# Proteins in extracellular vesicle fractions from human MRC5 lung fibroblast conditioned medium (1 to 297 of 891)

MRC5 is a human fetal lung fibroblast line. The cells were serum-starved and their conditioned medium was collected and concentrated. Extracellular vesicles were then separated from soluble proteins by size-exclusion chromatography, with the early-eluting fractions pooled as the vesicle fraction. The study screened this secretome for fibroblast-derived factors that might support repair of lung alveolar epithelium.

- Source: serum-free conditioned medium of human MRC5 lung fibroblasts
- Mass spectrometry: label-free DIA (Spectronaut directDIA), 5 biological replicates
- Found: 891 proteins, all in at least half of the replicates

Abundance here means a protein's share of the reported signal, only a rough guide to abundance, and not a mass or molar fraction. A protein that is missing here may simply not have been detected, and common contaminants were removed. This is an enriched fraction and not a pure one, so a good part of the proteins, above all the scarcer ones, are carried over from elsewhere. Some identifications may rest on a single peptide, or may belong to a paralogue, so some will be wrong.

| gene | protein | amount (%) | seen in | known location |
| --- | --- | --- | --- | --- |
| PTX3 | Pentraxin-related protein PTX3 | 15 | 5/5 | secreted |
| COL1A2 | Collagen alpha-2(I) chain | 4.3 | 5/5 | secreted and extracellular space |
| COL1A1 | Collagen alpha-1(I) chain | 3.7 | 5/5 | secreted and extracellular space |
| ACTG1 | Actin, cytoplasmic 2 | 2.5 | 5/5 | cytoplasm and cytoskeleton |
| DCN | Decorin | 2.4 | 5/5 | secreted and extracellular space |
| THBS1 | Thrombospondin-1 | 1.9 | 5/5 | secreted and cell surface |
| UBB/UBC/RPS27A/… | Polyubiquitin-B | 1.8 | 5/5 | cytoplasm and nucleus |
| VCAN | Versican core protein | 1.5 | 5/5 | secreted and extracellular space |
| MFGE8 | Lactadherin | 1.2 | 5/5 | membrane and secreted |
| COL6A2 | Collagen alpha-2(VI) chain | 1.2 | 5/5 | secreted and extracellular space |
| EDIL3 | EGF-like repeat and discoidin I-like domain-containing protein 3 | 1.1 | 5/5 | secreted |
| ATP5PO | ATP synthase peripheral stalk subunit OSCP, mitochondrial | 1.1 | 3/5 | mitochondrion |
| COL3A1 | Collagen alpha-1(III) chain | 1.1 | 5/5 | secreted and extracellular space |
| AGRN | Agrin | 1 | 5/5 | secreted and extracellular space |
| COL6A3 | Collagen alpha-3(VI) chain | 1 | 5/5 | secreted and extracellular space |
| RRBP1 | Ribosome-binding protein 1 | 1 | 5/5 | endoplasmic reticulum |
| SDC1 | Syndecan-1 | 0.97 | 5/5 | membrane and secreted |
| NID1 | Nidogen-1 | 0.87 | 5/5 | secreted and extracellular space |
| COL6A1 | Collagen alpha-1(VI) chain | 0.86 | 5/5 | secreted and extracellular space |
| CD81 | CD81 antigen | 0.7 | 5/5 | cell membrane and basolateral cell membrane |
| FN1 | Fibronectin | 0.67 | 5/5 | secreted and extracellular space |
| ACTBL2 | Beta-actin-like protein 2 | 0.65 | 5/5 | cytoplasm and cytoskeleton |
| LAMC1 | Laminin subunit gamma-1 | 0.6 | 5/5 | secreted and extracellular space |
| GPC1 | Glypican-1 | 0.5 | 5/5 | cell membrane and endosome |
| LAMB1 | Laminin subunit beta-1 | 0.5 | 5/5 | secreted and extracellular space |
| COL12A1 | Collagen alpha-1(XII) chain | 0.49 | 5/5 | secreted and extracellular space |
| QSOX1 | Sulfhydryl oxidase 1 | 0.44 | 5/5 | Golgi and secreted |
| PSAT1 | Phosphoserine aminotransferase | 0.42 | 4/5 |  |
| CD82 | CD82 antigen | 0.42 | 5/5 | cell membrane and cytoplasmic vesicle |
| SDCBP | Syntenin-1 | 0.39 | 5/5 | cell junction and focal adhesion |
| GAPDH | Glyceraldehyde-3-phosphate dehydrogenase | 0.37 | 5/5 | cytoplasm and cytosol |
| BGN | Biglycan | 0.36 | 5/5 | secreted and extracellular space |
| SDC4 | Syndecan-4 | 0.35 | 5/5 | membrane and secreted |
| CLIP1 | CAP-Gly domain-containing linker protein 1 | 0.34 | 4/5 | cytoplasm and cytoskeleton |
| EMILIN1 | EMILIN-1 | 0.32 | 5/5 | secreted and extracellular space |
| HSPG2 | Basement membrane-specific heparan sulfate proteoglycan core protein | 0.31 | 5/5 | secreted and extracellular space |
| TGFBI | Transforming growth factor-beta-induced protein ig-h3 | 0.3 | 5/5 | secreted and extracellular space |
| CFB | Complement factor B | 0.29 | 5/5 | secreted and cell surface |
| CLU | Clusterin | 0.29 | 5/5 | secreted and cytoplasm |
| H3C15 | Histone H3.2 | 0.29 | 5/5 | nucleus and chromosome |
| MAMDC2 | MAM domain-containing protein 2 | 0.27 | 5/5 | secreted and extracellular space |
| TUBA1B | Tubulin alpha-1B chain | 0.27 | 5/5 | cytoplasm and cytoskeleton |
| LAMA4 | Laminin subunit alpha-4 | 0.27 | 5/5 | secreted and extracellular space |
| TSPAN4 | Tetraspanin-4 | 0.27 | 5/5 | cell membrane |
| H2AC20/H2AC18 | Histone H2A type 2-C | 0.26 | 5/5 | nucleus and chromosome |
| NT5E | 5'-nucleotidase | 0.26 | 5/5 | cell membrane |
| COL15A1 | Collagen alpha-1(XV) chain | 0.25 | 5/5 | secreted and extracellular space |
| PLOD1 | Procollagen-lysine,2-oxoglutarate 5-dioxygenase 1 | 0.25 | 5/5 | rough endoplasmic reticulum membrane |
| SSC5D | Soluble scavenger receptor cysteine-rich domain-containing protein SSC5D | 0.24 | 5/5 | secreted and cytoplasm |
| RTN4 | Reticulon-4 | 0.23 | 5/5 | endoplasmic reticulum and cell membrane |
| PKM | Pyruvate kinase PKM | 0.22 | 5/5 | cytoplasm and nucleus |
| ADAM9 | Disintegrin and metalloproteinase domain-containing protein 9 | 0.21 | 5/5 | cell membrane and secreted |
| ACTB | Actin, cytoplasmic 1 | 0.2 | 5/5 | cytoplasm and cytoskeleton |
| FABP5 | Fatty acid-binding protein 5 | 0.2 | 5/5 | cytoplasm and nucleus |
| CD151 | CD151 antigen | 0.19 | 5/5 | cell membrane |
| TUBB4B | Tubulin beta-4B chain | 0.18 | 5/5 | cytoplasm and cytoskeleton |
| CLSTN1 | Calsyntenin-1 | 0.17 | 4/5 | postsynaptic cell membrane and endoplasmic reticulum |
| LGALS3BP | Galectin-3-binding protein | 0.16 | 5/5 | secreted and extracellular space |
| THBS2 | Thrombospondin-2 | 0.16 | 5/5 |  |
| SLC1A5 | Neutral amino acid transporter B(0) | 0.16 | 5/5 | cell membrane and melanosome |
| LDHA | L-lactate dehydrogenase A chain | 0.16 | 5/5 | cytoplasm |
| SLC16A3 | Monocarboxylate transporter 4 | 0.15 | 5/5 | cell membrane and basolateral cell membrane |
| ITGAV | Integrin alpha-V | 0.15 | 5/5 | cell membrane and cell junction |
| SLC25A10 | Mitochondrial dicarboxylate carrier | 0.15 | 5/5 | mitochondrion |
| PKLR | Pyruvate kinase PKLR | 0.15 | 5/5 |  |
| C3 | Complement C3 | 0.15 | 5/5 | secreted and cell surface |
| CCDC47 | PAT complex subunit CCDC47 | 0.15 | 5/5 | endoplasmic reticulum and rough endoplasmic reticulum membrane |
| ANXA2 | Annexin A2 | 0.14 | 5/5 | secreted and extracellular space |
| PARD3 | Partitioning defective 3 homolog | 0.14 | 5/5 | cytoplasm and endomembrane system |
| PRR12 | Proline-rich protein 12 | 0.14 | 4/5 | nucleus and postsynaptic density |
| LAMA1 | Laminin subunit alpha-1 | 0.14 | 5/5 | secreted and extracellular space |
| HSP90AB1 | Heat shock protein HSP 90-beta | 0.14 | 5/5 | cytoplasm and melanosome |
| STOM | Stomatin | 0.14 | 5/5 | cell membrane and cytoplasm |
| HSPA1A/HSPA1B | Heat shock 70 kDa protein 1A | 0.14 | 5/5 | cytoplasm and nucleus |
| FBLN1 | Fibulin-1 | 0.13 | 5/5 | secreted and extracellular space |
| ABI3BP | Target of Nesh-SH3 | 0.13 | 5/5 | secreted |
| THY1 | Thy-1 membrane glycoprotein | 0.13 | 5/5 | cell membrane |
| NID2 | Nidogen-2 | 0.13 | 5/5 | secreted and extracellular space |
| CARM1 | Histone-arginine methyltransferase CARM1 | 0.13 | 3/5 | nucleus and cytoplasm |
| TNC | Tenascin | 0.12 | 5/5 | secreted and extracellular space |
| PLSCR3 | Phospholipid scramblase 3 | 0.12 | 5/5 | mitochondrion and nucleus |
| CCT5 | T-complex protein 1 subunit epsilon | 0.12 | 5/5 | cytoplasm and cytoskeleton |
| STAM | Signal transducing adapter molecule 1 | 0.12 | 5/5 | cytoplasm and early endosome membrane |
| ROBO1 | Roundabout homolog 1 | 0.12 | 4/5 | cell membrane and cell projection |
| TUBB | Tubulin beta chain | 0.12 | 5/5 | cytoplasm and cytoskeleton |
| ACAN | Aggrecan core protein | 0.11 | 5/5 | secreted and extracellular space |
| CFAP91 | Cilia- and flagella-associated protein 91 | 0.11 | 4/5 | mitochondrion and cytoplasm |
| COL5A1 | Collagen alpha-1(V) chain | 0.11 | 5/5 | secreted and extracellular space |
| DNAJC16 | DnaJ homolog subfamily C member 16 | 0.11 | 4/5 | endoplasmic reticulum |
| ATXN2L | Ataxin-2-like protein | 0.11 | 4/5 | membrane and cytoplasm |
| HSPA8 | Heat shock cognate 71 kDa protein | 0.11 | 5/5 | cytoplasm and melanosome |
| H4C1 | Histone H4 | 0.11 | 5/5 | nucleus and chromosome |
| EEF2 | Elongation factor 2 | 0.11 | 5/5 | cytoplasm and nucleus |
| GIGYF2 | GRB10-interacting GYF protein 2 | 0.1 | 5/5 |  |
| ANXA5 | Annexin A5 | 0.1 | 5/5 |  |
| TUBB6 | Tubulin beta-6 chain | 0.1 | 5/5 | cytoplasm and cytoskeleton |
| LAMA5 | Laminin subunit alpha-5 | 0.1 | 5/5 | secreted and extracellular space |
| COL4A2 | Collagen alpha-2(IV) chain | 0.1 | 5/5 | secreted and extracellular space |
| ITGB1 | Integrin beta-1 | 0.1 | 5/5 | cell membrane and cell projection |
| SERPINF1 | Pigment epithelium-derived factor | 0.1 | 5/5 | secreted and melanosome |
| GSTA5 | Glutathione S-transferase A5 | 0.1 | 5/5 | cytoplasm |
| FLNA | Filamin-A | 0.1 | 5/5 | cytoplasm and cell cortex |
| MSN | Moesin | 0.099 | 5/5 | cell membrane and cytoplasm |
| APMAP | Adipocyte plasma membrane-associated protein | 0.099 | 4/5 | membrane |
| TSPAN6 | Tetraspanin-6 | 0.095 | 5/5 | membrane |
| IQGAP1 | Ras GTPase-activating-like protein IQGAP1 | 0.094 | 5/5 | cell membrane and nucleus |
| SCAMP3 | Secretory carrier-associated membrane protein 3 | 0.093 | 4/5 | membrane |
| ITGA3 | Integrin alpha-3 | 0.091 | 5/5 | cell membrane and cell projection |
| TTYH3 | Protein tweety homolog 3 | 0.088 | 5/5 | cell membrane |
| RAC1 | Ras-related C3 botulinum toxin substrate 1 | 0.088 | 5/5 | cell membrane and melanosome |
| CD9 | CD9 antigen | 0.087 | 5/5 | cell membrane and membrane |
| GNAI2 | Guanine nucleotide-binding protein G(i) subunit alpha-2 | 0.087 | 5/5 | cytoplasm and cytoskeleton |
| IFI16 | Gamma-interferon-inducible protein 16 | 0.087 | 4/5 | nucleus and cytoplasm |
| ATP2A2 | Sarcoplasmic/endoplasmic reticulum calcium ATPase 2 | 0.086 | 4/5 | endoplasmic reticulum and sarcoplasmic reticulum membrane |
| H2BC11/H2BC17/H2BC3/… | Histone H2B type 1-J | 0.086 | 5/5 | nucleus and chromosome |
| ENO1 | Alpha-enolase | 0.083 | 5/5 | cytoplasm and cell membrane |
| SLC44A2 | Choline transporter-like protein 2 | 0.079 | 5/5 | cell membrane and mitochondrion |
| CLTC | Clathrin heavy chain 1 | 0.079 | 5/5 | cytoplasmic vesicle membrane and membrane |
| PSMD11 | 26S proteasome non-ATPase regulatory subunit 11 | 0.079 | 5/5 | nucleus and cytoplasm |
| ACSL4 | Long-chain-fatty-acid--CoA ligase 4 | 0.078 | 3/5 | mitochondrion and peroxisome |
| ROCK1 | Rho-associated protein kinase 1 | 0.078 | 5/5 | cytoplasm and cytoskeleton |
| SLC3A2 | Amino acid transporter heavy chain SLC3A2 | 0.077 | 5/5 | apical cell membrane and cell membrane |
| EFTUD2 | 116 kDa U5 small nuclear ribonucleoprotein component | 0.077 | 5/5 | nucleus |
| TOP2A | DNA topoisomerase 2-alpha | 0.076 | 5/5 | cytoplasm and nucleus |
| CD63 | CD63 antigen | 0.074 | 5/5 | cell membrane and lysosome |
| SEMA5B | Semaphorin-5B | 0.074 | 4/5 | membrane |
| DSTN | Destrin | 0.074 | 5/5 |  |
| DSP | Desmoplakin | 0.074 | 5/5 | cell junction and desmosome |
| PAPPA | Pappalysin-1 | 0.072 | 5/5 | secreted |
| FLOT1 | Flotillin-1 | 0.072 | 5/5 | cell membrane and endosome |
| LAMB2 | Laminin subunit beta-2 | 0.071 | 5/5 | secreted and extracellular space |
| EEF1A1 | Elongation factor 1-alpha 1 | 0.07 | 5/5 | cytoplasm and nucleus |
| COL18A1 | Collagen alpha-1(XVIII) chain | 0.069 | 5/5 | secreted and extracellular space |
| RAP1A | Ras-related protein Rap-1A | 0.068 | 5/5 | cell membrane and cytoplasm |
| ANXA6 | Annexin A6 | 0.067 | 5/5 | cytoplasm and melanosome |
| FLNC | Filamin-C | 0.066 | 5/5 | cytoplasm and membrane |
| ADAM10 | Disintegrin and metalloproteinase domain-containing protein 10 | 0.066 | 5/5 | cell membrane and Golgi |
| ACTA2 | Actin, aortic smooth muscle | 0.065 | 5/5 | cytoplasm and cytoskeleton |
| ALDOA | Fructose-bisphosphate aldolase A | 0.065 | 5/5 | cytoplasm and myofibril |
| TUBA1A | Tubulin alpha-1A chain | 0.063 | 5/5 | cytoplasm and cytoskeleton |
| HNRNPM | Heterogeneous nuclear ribonucleoprotein M | 0.063 | 5/5 | nucleus and nucleolus |
| APOE | Apolipoprotein E | 0.063 | 5/5 | secreted and extracellular space |
| MYH9 | Myosin-9 | 0.063 | 5/5 | cytoplasm and cytoskeleton |
| PDCD6IP | Programmed cell death 6-interacting protein | 0.061 | 5/5 | cytoplasm and cytosol |
| C1R | Complement C1r subcomponent | 0.06 | 5/5 | secreted and cell surface |
| HSP90AA1 | Heat shock protein HSP 90-alpha | 0.059 | 5/5 | nucleus and cytoplasm |
| YWHAB | 14-3-3 protein beta/alpha | 0.059 | 5/5 | cytoplasm and melanosome |
| PFN1 | Profilin-1 | 0.058 | 5/5 | cytoplasm and cytoskeleton |
| LGALS7 | Galectin-7 | 0.058 | 4/5 | cytoplasm and nucleus |
| RAB7A | Ras-related protein Rab-7a | 0.058 | 5/5 | cytoplasmic vesicle and phagosome membrane |
| ISYNA1 | Inositol-3-phosphate synthase 1 | 0.056 | 5/5 | cytoplasm |
| RDX | Radixin | 0.056 | 5/5 | cell membrane and cytoplasm |
| CAPNS1 | Calpain small subunit 1 | 0.056 | 5/5 | cytoplasm and cell membrane |
| FZD7 | Frizzled-7 | 0.056 | 5/5 | cell membrane and endosome membrane |
| LTBP1 | Latent-transforming growth factor beta-binding protein 1 | 0.055 | 5/5 | secreted and extracellular space |
| BSG | Basigin | 0.054 | 5/5 | melanosome and cell membrane |
| CD44 | CD44 antigen | 0.054 | 5/5 | cell membrane and cell projection |
| GNB2 | Guanine nucleotide-binding protein G(I)/G(S)/G(T) subunit beta-2 | 0.054 | 5/5 | cytoplasm and perinuclear region |
| ANXA11 | Annexin A11 | 0.053 | 5/5 | cytoplasm and melanosome |
| GPC6 | Glypican-6 | 0.053 | 5/5 | cell membrane and secreted |
| LAMP1 | Lysosome-associated membrane glycoprotein 1 | 0.053 | 5/5 | lysosome and endosome membrane |
| EHD2 | EH domain-containing protein 2 | 0.052 | 5/5 | cell membrane and membrane |
| CTSD | Cathepsin D | 0.051 | 5/5 | lysosome and melanosome |
| IGSF8 | Immunoglobulin superfamily member 8 | 0.051 | 5/5 | cell membrane |
| RAB5C | Ras-related protein Rab-5C | 0.051 | 5/5 | cell membrane and early endosome membrane |
| EXT2 | Exostosin-2 | 0.05 | 5/5 | Golgi and endoplasmic reticulum |
| ALDOC | Fructose-bisphosphate aldolase C | 0.049 | 5/5 |  |
| POSTN | Periostin | 0.049 | 5/5 | Golgi and secreted |
| CD59 | CD59 glycoprotein | 0.049 | 5/5 | cell membrane and secreted |
| EFEMP1 | EGF-containing fibulin-like extracellular matrix protein 1 | 0.049 | 5/5 | secreted and extracellular space |
| CAPN1 | Calpain-1 catalytic subunit | 0.049 | 5/5 | cytoplasm and cell membrane |
| SRP14 | Signal recognition particle 14 kDa protein | 0.048 | 5/5 | cytoplasm |
| COL5A2 | Collagen alpha-2(V) chain | 0.048 | 5/5 | secreted and extracellular space |
| S100A8 | Protein S100-A8 | 0.048 | 5/5 | secreted and cytoplasm |
| FRMPD1 | FERM and PDZ domain-containing protein 1 | 0.048 | 4/5 | cytoplasm and cytosol |
| LOXL2 | Lysyl oxidase homolog 2 | 0.047 | 5/5 | secreted and extracellular space |
| CFL1 | Cofilin-1 | 0.047 | 5/5 | nucleus and cytoplasm |
| COL4A1 | Collagen alpha-1(IV) chain | 0.047 | 5/5 | secreted and extracellular space |
| PDGFRB | Platelet-derived growth factor receptor beta | 0.047 | 5/5 | cell membrane and cytoplasmic vesicle |
| HTRA1 | Serine protease HTRA1 | 0.046 | 5/5 | cell membrane and secreted |
| ENPP2 | Autotaxin | 0.046 | 3/5 | secreted |
| TSPAN3 | Tetraspanin-3 | 0.046 | 5/5 | membrane |
| AHCY | Adenosylhomocysteinase | 0.046 | 5/5 | cytoplasm and melanosome |
| RACK1 | Small ribosomal subunit protein RACK1 | 0.046 | 5/5 | cell membrane and cytoplasm |
| LAMP2 | Lysosome-associated membrane glycoprotein 2 | 0.045 | 5/5 | lysosome and endosome membrane |
| LYZ | Lysozyme C | 0.044 | 5/5 | secreted |
| CD109 | CD109 antigen | 0.044 | 5/5 | cell membrane |
| PDCD6 | Programmed cell death protein 6 | 0.044 | 4/5 | endoplasmic reticulum and cytoplasmic vesicle |
| WDR1 | WD repeat-containing protein 1 | 0.044 | 5/5 | cytoplasm and cytoskeleton |
| C1S | Complement C1s subcomponent | 0.043 | 5/5 | secreted and cell surface |
| EVA1B | Protein eva-1 homolog B | 0.043 | 5/5 | membrane |
| ITGA2 | Integrin alpha-2 | 0.043 | 5/5 | membrane |
| ENO3 | Beta-enolase | 0.043 | 5/5 | cytoplasm |
| KHSRP | Far upstream element-binding protein 2 | 0.043 | 3/5 | nucleus and cytoplasm |
| TUBB2B | Tubulin beta-2B chain | 0.042 | 4/5 | cytoplasm and cytoskeleton |
| SRGN | Serglycin | 0.042 | 5/5 | cytoplasmic granule and cytolytic granule |
| GNG12 | Guanine nucleotide-binding protein G(I)/G(S)/G(O) subunit gamma-12 | 0.042 | 4/5 | cell membrane |
| MDH2 | Malate dehydrogenase, mitochondrial | 0.042 | 5/5 | mitochondrion |
| UBR4 | E3 ubiquitin-protein ligase UBR4 | 0.041 | 3/5 | cytoplasm and cytoskeleton |
| AZGP1 | Zinc-alpha-2-glycoprotein | 0.04 | 4/5 | secreted |
| VAMP3 | Vesicle-associated membrane protein 3 | 0.04 | 5/5 | early endosome membrane and recycling endosome membrane |
| ANGPTL2 | Angiopoietin-related protein 2 | 0.039 | 5/5 | secreted |
| ATP5F1A | ATP synthase F(1) complex subunit alpha, mitochondrial | 0.039 | 5/5 | mitochondrion and cell membrane |
| POTEJ | POTE ankyrin domain family member J | 0.039 | 5/5 |  |
| KRT8 | Keratin, type II cytoskeletal 8 | 0.038 | 3/5 | cytoplasm and nucleus |
| GSN | Gelsolin | 0.038 | 5/5 | cytoplasm and cytoskeleton |
| NTN4 | Netrin-4 | 0.038 | 5/5 | secreted and extracellular space |
| HLA-A | HLA class I histocompatibility antigen, A alpha chain | 0.038 | 5/5 | cell membrane and endoplasmic reticulum |
| MAP1B | Microtubule-associated protein 1B | 0.038 | 4/5 | cytoplasm and cytoskeleton |
| GNB1 | Guanine nucleotide-binding protein G(I)/G(S)/G(T) subunit beta-1 | 0.038 | 5/5 |  |
| JUP | Junction plakoglobin | 0.038 | 5/5 | cell junction and adherens junction |
| RRAS | Ras-related protein R-Ras | 0.037 | 5/5 | cell membrane |
| EIF3M | Eukaryotic translation initiation factor 3 subunit M | 0.037 | 4/5 | cytoplasm |
| HSPA5 | Endoplasmic reticulum chaperone BiP | 0.037 | 5/5 | endoplasmic reticulum and melanosome |
| TRIM28 | Transcription intermediary factor 1-beta | 0.037 | 5/5 | nucleus |
| YWHAE | 14-3-3 protein epsilon | 0.037 | 5/5 | nucleus and cytoplasm |
| AHNAK | Neuroblast differentiation-associated protein AHNAK | 0.037 | 5/5 | nucleus |
| S100A6 | Protein S100-A6 | 0.036 | 5/5 | nucleus and cytoplasm |
| RP2 | Protein XRP2 | 0.036 | 4/5 | cell membrane and cell projection |
| GPRC5A | Retinoic acid-induced protein 3 | 0.036 | 5/5 | cell membrane and cytoplasmic vesicle membrane |
| CLIC1 | Chloride intracellular channel protein 1 | 0.036 | 5/5 | nucleus and cytoplasm |
| BRD9 | Bromodomain-containing protein 9 | 0.035 | 3/5 | nucleus |
| CTSB | Cathepsin B | 0.035 | 5/5 | lysosome and melanosome |
| MYADM | Myeloid-associated differentiation marker | 0.035 | 5/5 | membrane |
| RBM4 | RNA-binding protein 4 | 0.035 | 3/5 | nucleus and nucleolus |
| RAB13 | Ras-related protein Rab-13 | 0.035 | 5/5 | cell membrane and cytoplasmic vesicle membrane |
| NIFK | MKI67 FHA domain-interacting nucleolar phosphoprotein | 0.035 | 3/5 | nucleus and nucleolus |
| CTSL | Procathepsin L | 0.034 | 3/5 | lysosome and apical cell membrane |
| FSCN1 | Fascin | 0.034 | 5/5 | cytoplasm and cytosol |
| PRDX1 | Peroxiredoxin-1 | 0.033 | 5/5 | cytoplasm and melanosome |
| MARCKS | Myristoylated alanine-rich C-kinase substrate | 0.033 | 5/5 | cell membrane and cytoplasm |
| ACTN1 | Alpha-actinin-1 | 0.033 | 5/5 | cytoplasm and cytoskeleton |
| MAPK1 | Mitogen-activated protein kinase 1 | 0.033 | 5/5 | cytoplasm and cytoskeleton |
| TNFSF4 | Tumor necrosis factor ligand superfamily member 4 | 0.033 | 5/5 | membrane |
| TMBIM1 | Protein lifeguard 3 | 0.033 | 5/5 | membrane and lysosome |
| YWHAQ | 14-3-3 protein theta | 0.032 | 5/5 | cytoplasm |
| GLIPR2 | Golgi-associated plant pathogenesis-related protein 1 | 0.032 | 5/5 | Golgi |
| CAT | Catalase | 0.032 | 5/5 | peroxisome |
| GPR37 | Prosaposin receptor GPR37 | 0.032 | 4/5 | cell projection and dendrite |
| H2BC12/H2BC12L/H2BC5/… | Histone H2B type 1-K | 0.032 | 4/5 | nucleus and chromosome |
| PCOLCE | Procollagen C-endopeptidase enhancer 1 | 0.031 | 5/5 | secreted |
| CD99 | CD99 antigen | 0.031 | 5/5 | membrane |
| GREM1 | Gremlin-1 | 0.031 | 5/5 | secreted |
| HSPB1 | Heat shock protein beta-1 | 0.03 | 5/5 | cytoplasm and nucleus |
| PGK1 | Phosphoglycerate kinase 1 | 0.03 | 5/5 | cytoplasm and cytosol |
| ACTR3 | Actin-related protein 3 | 0.03 | 5/5 | cytoplasm and cytoskeleton |
| ITGA1 | Integrin alpha-1 | 0.03 | 5/5 | membrane |
| PRDX6 | Peroxiredoxin-6 | 0.03 | 5/5 | cytoplasm and lysosome |
| PSMA3 | Proteasome subunit alpha type-3 | 0.029 | 5/5 | cytoplasm and nucleus |
| CALR | Calreticulin | 0.029 | 5/5 | endoplasmic reticulum and cytoplasm |
| PTK7 | Inactive tyrosine-protein kinase 7 | 0.029 | 5/5 | membrane and cell junction |
| CD47 | Leukocyte surface antigen CD47 | 0.029 | 5/5 | cell membrane |
| LGALS1 | Galectin-1 | 0.029 | 5/5 | secreted and extracellular space |
| HAPLN3 | Hyaluronan and proteoglycan link protein 3 | 0.029 | 5/5 | secreted and extracellular space |
| C1RL | Complement C1r subcomponent-like protein | 0.029 | 5/5 | secreted |
| RPSA | Small ribosomal subunit protein uS2 | 0.029 | 5/5 | cell membrane and cytoplasm |
| APP | Amyloid-beta precursor protein | 0.029 | 5/5 | cell membrane and membrane |
| MYH14 | Myosin-14 | 0.029 | 3/5 |  |
| TLN1 | Talin-1 | 0.029 | 5/5 | cell projection and ruffle membrane |
| RPS3 | Small ribosomal subunit protein uS3 | 0.028 | 5/5 | cytoplasm and nucleus |
| LPAR1 | Lysophosphatidic acid receptor 1 | 0.028 | 5/5 | cell surface and cell membrane |
| EEF1G | Elongation factor 1-gamma | 0.028 | 5/5 |  |
| FASN | Fatty acid synthase | 0.028 | 5/5 | cytoplasm and melanosome |
| BLMH | Bleomycin hydrolase | 0.028 | 4/5 | cytoplasm and cytoplasmic granule |
| F13A1 | Coagulation factor XIII A chain | 0.028 | 4/5 | cytoplasm and secreted |
| GDI2 | Rab GDP dissociation inhibitor beta | 0.028 | 5/5 | cytoplasm and membrane |
| TPI1 | Triosephosphate isomerase | 0.028 | 5/5 | cytoplasm |
| NUMA1 | Nuclear mitotic apparatus protein 1 | 0.027 | 5/5 | nucleus and nucleoplasm |
| BLVRA | Biliverdin reductase A | 0.027 | 5/5 | cytoplasm and cytosol |
| PYGL | Glycogen phosphorylase, liver form | 0.027 | 5/5 | cytoplasm and cytosol |
| RAN | GTP-binding nuclear protein Ran | 0.027 | 5/5 | nucleus and cytoplasm |
| CTHRC1 | Collagen triple helix repeat-containing protein 1 | 0.026 | 5/5 | secreted and extracellular space |
| ATP1B3 | Sodium/potassium-transporting ATPase subunit beta-3 | 0.026 | 3/5 | apical cell membrane and basolateral cell membrane |
| TSPAN5 | Tetraspanin-5 | 0.026 | 5/5 | cell membrane |
| FAT1 | Protocadherin Fat 1 | 0.026 | 5/5 | cell membrane and nucleus |
| UBA1 | Ubiquitin-like modifier-activating enzyme 1 | 0.026 | 5/5 | cytoplasm and mitochondrion |
| SERPINE1 | Plasminogen activator inhibitor 1 | 0.025 | 5/5 | secreted |
| PSMB6 | Proteasome subunit beta type-6 | 0.025 | 5/5 | cytoplasm and nucleus |
| LRRCC1 | Leucine-rich repeat and coiled-coil domain-containing protein 1 | 0.025 | 3/5 | cytoplasm and cytoskeleton |
| TNFAIP6 | Tumor necrosis factor-inducible gene 6 protein | 0.025 | 5/5 | secreted |
| NPTX1 | Neuronal pentraxin-1 | 0.025 | 3/5 | secreted and cytoplasmic vesicle |
| ATAD3A | ATPase family AAA domain-containing protein 3A | 0.025 | 4/5 | mitochondrion |
| STC2 | Stanniocalcin-2 | 0.025 | 5/5 | secreted |
| ATP5F1B | ATP synthase F(1) complex subunit beta, mitochondrial | 0.025 | 4/5 | mitochondrion |
| GALNT2 | Polypeptide N-acetylgalactosaminyltransferase 2 | 0.024 | 5/5 | Golgi and secreted |
| S100A11 | Protein S100-A11 | 0.024 | 5/5 | cytoplasm and nucleus |
| CEMIP | Cell migration-inducing and hyaluronan-binding protein | 0.024 | 5/5 | nucleus and cytoplasm |
| LUM | Lumican | 0.024 | 5/5 | secreted and extracellular space |
| NRP1 | Neuropilin-1 | 0.024 | 5/5 | secreted and mitochondrion |
| LRP1 | Prolow-density lipoprotein receptor-related protein 1 | 0.024 | 5/5 | cell membrane and membrane |
| TPM4 | Tropomyosin alpha-4 chain | 0.024 | 4/5 | cytoplasm and cytoskeleton |
| GAS6 | Growth arrest-specific protein 6 | 0.024 | 5/5 | secreted |
| RPS26 | Small ribosomal subunit protein eS26 | 0.024 | 4/5 | cytoplasm and cytosol |
| PPIA | Peptidyl-prolyl cis-trans isomerase A | 0.024 | 5/5 | cytoplasm and secreted |
| TMOD2 | Tropomodulin-2 | 0.024 | 3/5 | cytoplasm and cytoskeleton |
| RPS16 | Small ribosomal subunit protein uS9 | 0.024 | 4/5 | cytoplasm and nucleus |
| TUBA4A | Tubulin alpha-4A chain | 0.024 | 4/5 | cytoplasm and cytoskeleton |

Classic vesicle proteins such as CD81, CD82, syntenin-1, tetraspanin-4, glypican-1 and syndecans are present. The top of the list is dominated by fibroblast matrix proteins: pentraxin-3, type I, III and VI collagens, decorin, versican and thrombospondin-1. Size-exclusion chromatography does not fully separate vesicles from large matrix assemblies, so much of this material probably co-elutes with the vesicles rather than being carried inside them.